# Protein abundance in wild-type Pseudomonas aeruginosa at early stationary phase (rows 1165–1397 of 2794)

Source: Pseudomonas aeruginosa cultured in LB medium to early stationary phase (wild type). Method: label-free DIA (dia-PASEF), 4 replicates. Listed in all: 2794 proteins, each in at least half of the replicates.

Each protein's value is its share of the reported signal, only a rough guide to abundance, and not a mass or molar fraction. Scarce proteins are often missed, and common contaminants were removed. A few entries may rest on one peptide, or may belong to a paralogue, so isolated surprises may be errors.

1165. Type IV pilus inner membrane component PilN (pilN)	0.015%
1166. Riboflavin synthase (ribC)	0.015%
1167. OmpA-like domain-containing protein (PA0833)	0.015%
1168. Type VI secretion system contractile sheath large subunit (PA1658)	0.015%
1169. Lipid A deacylase PagL (pagL)	0.015%
1170. Arabinose 5-phosphate isomerase KdsD (kdsD)	0.015%
1171. Magnesium transporter MgtE (mgtE)	0.015%
1172. Probable amidase (PA0704)	0.015%
1173. ATP-binding protein Uup (uup)	0.015%
1174. Phosphoheptose isomerase (gmhA)	0.015%
1175. ATP phosphoribosyltransferase regulatory subunit (hisZ)	0.015%
1176. Glycine-glutamate dipeptide porin OpdP (opdP)	0.015%
1177. dTDP-4-dehydrorhamnose reductase (rmlD)	0.015%
1178. Chromosome partitioning protein Soj (soj)	0.015%
1179. Zinc finger/thioredoxin putative domain-containing protein (PA4851)	0.015%
1180. Probable hydrolase (PA3226)	0.015%
1181. Probable transcriptional regulator (PA0163)	0.015%
1182. NAD-dependent malic enzyme (maeA)	0.015%
1183. Magnesium-transporting ATPase, P-type 1 (mgtA)	0.015%
1184. DUF1993 domain-containing protein (PA0055)	0.015%
1185. Probable hydrolase (PA5281)	0.015%
1186. Probable transcriptional regulator (PA1760)	0.015%
1187. MOSC domain-containing protein (PA3022)	0.015%
1188. N-formylglutamate deformylase (hutG)	0.015%
1189. Probable outer membrane protein (PA1048)	0.015%
1190. Probable RNA-binding protein PA4753 (PA4753)	0.015%
1191. Methyltransferase domain-containing protein (PA1088)	0.015%
1192. Quinolinate synthase (nadA)	0.015%
1193. Thiosulfate sulfurtransferase (rhdA)	0.015%
1194. Glucose dehydrogenase (gcd)	0.015%
1195. Spermidine/putrescine import ATP-binding protein PotA (spuF)	0.015%
1196. Probable soluble lytic transglycosylase (PA3020)	0.015%
1197. N-acetyltransferase domain-containing protein (PA1749)	0.015%
1198. HTH gntR-type domain-containing protein (PA4132)	0.015%
1199. Probable coniferyl aldehyde dehydrogenase (calB)	0.015%
1200. Ornithine carbamoyltransferase, anabolic (argF)	0.015%
1201. Dual-action ribosomal maturation protein DarP (darP)	0.015%
1202. Protein-glutamate methylesterase/protein-glutamine glutaminase 1 (cheB1)	0.015%
1203. tRNA 5-methylaminomethyl-2-thiouridine biosynthesis bifunctional protein MnmC (mnmC)	0.015%
1204. 2-oxoisovalerate dehydrogenase subunit beta (bkdA2)	0.015%
1205. Dihydroorotate dehydrogenase (quinone) (pyrD)	0.015%
1206. Sulfate-binding protein (sbp)	0.015%
1207. Probable metal transporting P-type ATPase (PA3920)	0.015%
1208. cytochrome-c oxidase (PA4133)	0.014%
1209. Ribosomal RNA small subunit methyltransferase A (rsmA)	0.014%
1210. Non-homologous end joining protein Ku (ku)	0.014%
1211. Luciferase-like domain-containing protein (PA2483)	0.014%
1212. Two-component response regulator, CopR (copR)	0.014%
1213. Neutral zinc metallopeptidase (PA4717)	0.014%
1214. Alpha/beta hydrolase (PA2927)	0.014%
1215. Serine hydroxymethyltransferase 3 (glyA3)	0.014%
1216. Dienelactone hydrolase domain-containing protein (PA1597)	0.014%
1217. Peptidase (PA1872)	0.014%
1218. SnoaL-like domain-containing protein (PA3856)	0.014%
1219. N-carbamoyl-beta-alanine amidohydrolase (PA0444)	0.014%
1220. UspA domain-containing protein (PA2833)	0.014%
1221. Probable aldehyde dehydrogenase (PA2378)	0.014%
1222. tRNA modification GTPase MnmE (mnmE)	0.014%
1223. N-acetylmuramate/N-acetylglucosamine kinase (amgK)	0.014%
1224. Probable transcriptional regulator (PA3678)	0.014%
1225. Putative esterase PA1618 (PA1618)	0.014%
1226. Uncharacterized protein (PA2823)	0.014%
1227. Ribose operon repressor RbsR (rbsR)	0.014%
1228. Probable hydrolase (PA0480)	0.014%
1229. Oligoribonuclease (orn)	0.014%
1230. Type VI secretion system baseplate subunit TssK (PA2363)	0.014%
1231. Transmembrane protein (PA0663)	0.014%
1232. Type IV pilus inner membrane component PilO (pilO)	0.014%
1233. Argininosuccinate lyase (argH)	0.014%
1234. Probable outer membrane protein (opmD)	0.014%
1235. Adenosine 5'-phosphosulfate reductase (cysH)	0.014%
1236. Probable oxidoreductase (PA0853)	0.014%
1237. 3-isopropylmalate dehydrogenase (leuB)	0.014%
1238. Anthranilate--CoA ligase (pqsA)	0.014%
1239. Porin B (oprB)	0.014%
1240. Probable glutathione S-transferase (PA0473)	0.014%
1241. Acetyltransferase PA3944 (PA3944)	0.014%
1242. Transcription-repair-coupling factor (mfd)	0.014%
1243. Peptidyl-prolyl cis-trans isomerase (fklB)	0.014%
1244. Amidophosphoribosyltransferase (purF)	0.014%
1245. Phosphoribosylamine--glycine ligase (purD)	0.014%
1246. DUF1285 domain-containing protein (PA2954)	0.014%
1247. Uncharacterized protein (PA2820)	0.014%
1248. Probable ATP-binding component of ABC transporter (PA1964)	0.014%
1249. Intermembrane phospholipid transport system permease protein MlaE (PA4455)	0.014%
1250. Acyl-homoserine-lactone synthase (lasI)	0.014%
1251. Exodeoxyribonuclease I (sbcB)	0.014%
1252. Ribosome modulation factor (rmf)	0.014%
1253. Probable transcriptional regulator (PA1853)	0.014%
1254. Curli production assembly/transport component CsgG (PA0045)	0.014%
1255. YbaK/aminoacyl-tRNA synthetase-associated domain-containing protein (PA2301)	0.014%
1256. VWA domain-containing protein (PA2705)	0.014%
1257. L-cysteine desulfhydrase Cds1 (cds1)	0.014%
1258. Metalloprotease TldD/E C-terminal domain-containing protein (PA2530)	0.014%
1259. Motility hub protein FimV (fimV)	0.014%
1260. Probable deoxyguanosinetriphosphate triphosphohydrolase (dgt)	0.014%
1261. DNA-binding protein HU-alpha (hupA)	0.014%
1262. YbaK/aminoacyl-tRNA synthetase-associated domain-containing protein (PA1357)	0.014%
1263. Probable oxidoreductase (PA1881)	0.014%
1264. Methyltransferase type 11 domain-containing protein (PA0558)	0.014%
1265. Membrane-bound lytic murein transglycosylase F (mltF)	0.014%
1266. Secreted protein (PA2433)	0.014%
1267. Probable transcriptional regulator (PA2417)	0.014%
1268. Phosphate acyltransferase (plsX)	0.014%
1269. Probable carbamoyl transferase (PA5005)	0.014%
1270. GTP 3',8-cyclase 2 (moaA2)	0.013%
1271. ATP-grasp domain-containing protein (PA1766)	0.013%
1272. Probable carbamoyl transferase (PA2069)	0.013%
1273. Endolytic murein transglycosylase (mltG)	0.013%
1274. Fe2OG dioxygenase domain-containing protein (PA1894)	0.013%
1275. Probable acyl-CoA carboxylase subunit (PA0494)	0.013%
1276. Arginine/ornithine transport ATP-binding protein AotP (aotP)	0.013%
1277. Glutamate-1-semialdehyde 2,1-aminomutase (PA5523)	0.013%
1278. EVE domain-containing protein (PA5229)	0.013%
1279. Formate-dependent phosphoribosylglycinamide formyltransferase (purT)	0.013%
1280. Probable transcriptional regulator (PA2551)	0.013%
1281. Probable 2-hydroxyacid dehydrogenase (PA3896)	0.013%
1282. NAD kinase (nadK)	0.013%
1283. Porphobilinogen deaminase (hemC)	0.013%
1284. Uncharacterized protein PA3808 (PA3808)	0.013%
1285. Probable chemotaxis transducer (PA4290)	0.013%
1286. Probable glutathione S-transferase (PA1033)	0.013%
1287. Pyruvate dehydrogenase complex repressor (PA1627)	0.013%
1288. DUF4398 domain-containing protein (PA2901)	0.013%
1289. OmpA-like domain-containing protein (PA0078)	0.013%
1290. Secretin XcpQ (xcpQ)	0.013%
1291. Probable aldehyde dehydrogenase (PA1601)	0.013%
1292. GST N-terminal domain-containing protein (PA0467)	0.013%
1293. Exodeoxyribonuclease 7 large subunit (xseA)	0.013%
1294. Anthranilate synthase component 1 (trpE)	0.013%
1295. PhoH-like protein (PA3981)	0.013%
1296. NAD-dependent protein deacylase 2 (cobB2)	0.013%
1297. Ubiquinone biosynthesis accessory factor UbiK (ubiK)	0.013%
1298. Probable septum site-determining protein MinC (minC)	0.013%
1299. Elongation factor 4 (lepA)	0.013%
1300. Probable proton/glutamate-aspartate symporter (gltP)	0.013%
1301. Selenide, water dikinase (selD)	0.013%
1302. Xanthine phosphoribosyltransferase (xpt)	0.013%
1303. ABM domain-containing protein (PA3566)	0.013%
1304. Type II secretion system protein M (xcpZ)	0.013%
1305. Triosephosphate isomerase (tpiA)	0.013%
1306. Mechanosensitive channel MscK (PA5022)	0.013%
1307. Probable magnesium chelatase (PA2942)	0.013%
1308. Probable two-component response regulator (PA3204)	0.013%
1309. 7-methyl-GTP pyrophosphatase (PA2972)	0.013%, found in 3 of 4
1310. AsmA domain-containing protein (PA5146)	0.013%
1311. NADPH-dependent FMN reductase-like domain-containing protein (PA3446)	0.013%
1312. DUF3375 domain-containing protein (PA4684)	0.013%
1313. Biosynthetic peptidoglycan transglycosylase (mtgA)	0.013%
1314. Lipoprotein-releasing ABC transporter permease subunit (PA2986)	0.013%
1315. TIGR02099 family protein (PA4476)	0.013%
1316. Nonspecific ribonucleoside hydrolase (nuh)	0.013%
1317. Two-component response regulator CbrB (cbrB)	0.013%
1318. Shikimate dehydrogenase (NADP(+)) (aroE)	0.013%
1319. Insulinase family protein (PA0371)	0.013%
1320. Leucine dehydrogenase (ldh)	0.013%
1321. Heme d1 biosynthesis protein NirJ (nirJ)	0.013%
1322. Cell division protein FtsL (ftsL)	0.013%
1323. Tol-Pal system protein TolA (tolA)	0.013%
1324. Imidazolonepropionase (hutI)	0.013%
1325. UPF0761 membrane protein PA0951 (PA0951)	0.013%
1326. Arginine ABC transporter permease protein ArtM (PA5155)	0.013%
1327. SH3b domain-containing protein (PA4154)	0.013%
1328. Succinate dehydrogenase cytochrome b556 subunit (sdhC)	0.013%
1329. Probable outer membrane protein (PA5158)	0.013%
1330. Protein translocase subunit SecE (secE)	0.013%, found in 3 of 4
1331. Tellurite resistance TerB family protein (PA3712)	0.013%
1332. Adenine deaminase (PA0148)	0.013%
1333. Bifunctional alpha/beta hydrolase/class I SAM-dependent methyltransferase (PA2540)	0.013%
1334. Probable transcriptional regulator (PA4185)	0.013%
1335. 3-hydroxybutyrate dehydrogenase (bdhA)	0.013%
1336. DUF2599 domain-containing protein (PA1914)	0.013%
1337. Alkylphosphonate utilization protein (PA0128)	0.013%
1338. Probable acyl-CoA dehydrogenase (PA0746)	0.013%
1339. Nitrogen regulatory protein (ptsN)	0.013%
1340. Methyltransferase domain-containing protein (PA1216)	0.012%
1341. asparagine synthase (glutamine-hydrolyzing) (phzH)	0.012%
1342. PspA/IM30 family protein (PA3731)	0.012%
1343. Probable acyl-CoA dehydrogenase (PA0508)	0.012%
1344. Long-chain-fatty-acid--CoA ligase (fadD1)	0.012%
1345. XdhC family protein (PA4618)	0.012%
1346. Thioesterase domain-containing protein (PA4440)	0.012%
1347. Transcriptional regulator SutA RNAP-binding domain-containing protein (PA5285)	0.012%
1348. UPF0502 protein PA3453 (PA3453)	0.012%
1349. Osmoprotectant NAGGN system M42 family peptidase (PA3461)	0.012%
1350. Probable protein kinase UbiB (ubiB)	0.012%
1351. Penicillin-binding protein 1A (mrcA)	0.012%
1352. Probable AMP-binding enzyme (PA1997)	0.012%
1353. maltose alpha-D-glucosyltransferase (PA2152)	0.012%
1354. CN hydrolase domain-containing protein (PA4475)	0.012%
1355. RNA polymerase sigma-54 factor (rpoN)	0.012%
1356. Na(+)-translocating NADH-quinone reductase subunit C (nqrC)	0.012%
1357. VacJ family lipoprotein (PA2800)	0.012%
1358. Elongation factor G 2 (fusB)	0.012%
1359. Heme exporter protein C (ccmC)	0.012%
1360. UPF0301 protein AlgH (algH)	0.012%
1361. Probable secretion pathway ATPase (PA5210)	0.012%
1362. Transcriptional regulator HTH-type FeoC domain-containing protein (PA4357)	0.012%
1363. Probable phosphodiesterase (PA2990)	0.012%
1364. DUF748 domain-containing protein (PA4735)	0.012%
1365. Ribonuclease HI (rnhA)	0.012%
1366. Selenocysteine-specific elongation factor (selB)	0.012%
1367. DNA polymerase III subunit epsilon (dnaQ)	0.012%
1368. Carbon starvation protein A (PA4606)	0.012%
1369. Probable aldehyde dehydrogenase (PA4899)	0.012%
1370. Transcriptional repressor NrdR (nrdR)	0.012%
1371. Probable transcriptional regulator (PA0159)	0.012%
1372. Precorrin-3 methylase CobJ (cobJ)	0.012%
1373. ABC transporter substrate-binding protein (PA2328)	0.012%
1374. Multidrug ABC transporter ATPase (PA3715)	0.012%
1375. YbdD/YjiX family protein (PA4605)	0.012%
1376. Probable CDP-alcohol phosphatidyltransferase (PA2541)	0.012%
1377. Probable TonB-dependent receptor (PA2911)	0.012%
1378. Probable transcriptional regulator (PA0120)	0.012%
1379. Outer membrane protein assembly factor BamB (bamB)	0.012%
1380. Adenylate cyclase (cyaA)	0.012%
1381. Hemerythrin-like domain-containing protein (PA2171)	0.012%
1382. Probable two-component response regulator (PA2798)	0.012%
1383. STAS domain-containing protein (PA4452)	0.012%
1384. Pterin-4-alpha-carbinolamine dehydratase (phhB)	0.012%
1385. histidine kinase (PA3271)	0.012%
1386. UDP-N-acetylmuramoyl-tripeptide--D-alanyl-D-alanine ligase (murF)	0.012%
1387. Protein-L-isoaspartate O-methyltransferase (pcm)	0.012%
1388. Probable binding protein component of ABC iron transporter PA5217 (PA5217)	0.012%
1389. Probable oxidoreductase (PA4621)	0.012%
1390. Aromatic amino acid transport protein AroP (aroP1)	0.012%
1391. Bleomycin resistance protein (PA3127)	0.012%
1392. Probable quinone oxidoreductase (PA2680)	0.012%
1393. Probable thiosulfate sulfurtransferase (PA2603)	0.012%
1394. ATP-NAD kinase (PA1572)	0.012%
1395. Probable acyl-CoA dehydrogenase (PA0507)	0.012%
1396. Probable chemotaxis transducer (PA2573)	0.012%
1397. Probable glutathione S-transferase (PA2813)	0.012%